UQCR11 (Cytochrome b-c1 complex subunit 10) in Sus scrofa

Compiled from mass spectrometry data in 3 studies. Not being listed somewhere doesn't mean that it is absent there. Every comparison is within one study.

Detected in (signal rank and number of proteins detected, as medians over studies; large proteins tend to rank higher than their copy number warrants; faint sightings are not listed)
* longissimus dorsi muscle; #670 of 5100 (1 study)
* pancreatic ductal organoids; #1400 of 8300 (1 study)
* cerebral cortex; #2600 of 4600 (1 study)